# PA 16:0_20:4

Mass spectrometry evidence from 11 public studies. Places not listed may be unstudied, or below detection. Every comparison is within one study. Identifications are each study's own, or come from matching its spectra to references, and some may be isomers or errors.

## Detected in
- liver (Mus musculus): 3 studies
- basal ganglia (Mus musculus): 2 studies
- cerebellum (Mus musculus): 2 studies
- hypothalamus (Mus musculus): 2 studies
- medulla (Mus musculus): 2 studies
- midbrain (Mus musculus): 2 studies
- pons (Mus musculus): 2 studies
- thalamus (Mus musculus): 2 studies
- feces (Homo sapiens): 1 study
- hippocampus (Homo sapiens): 1 study
- MIA PaCa-2 cells (Homo sapiens): 1 study
- blood (Homo sapiens): 1 study
- hippocampus (Mus musculus): 1 study
- olfactory bulb (Mus musculus): 1 study
- cerebral cortex (Mus musculus): 1 study
- lung airways (Mus musculus): 1 study
- liver tumor (Mus musculus): 1 study
- bone marrow-derived macrophages (Mus musculus): 1 study

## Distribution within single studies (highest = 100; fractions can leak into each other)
- Mus musculus: medulla 100, pons 55, thalamus 40, basal ganglia 38, down to hippocampus 1

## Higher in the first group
- 16 weeks vs 3 weeks old [cerebellum of male and female C57BL/6NCrl mice]: 3.3× (n=16)

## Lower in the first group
- LPS plus IFNγ vs untreated [bone marrow-derived macrophages from mice]: 4× (n=4)

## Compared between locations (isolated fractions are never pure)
- cerebellum vs cerebral cortex, both 16 weeks old [Mus musculus]: 3.3× higher (n=16)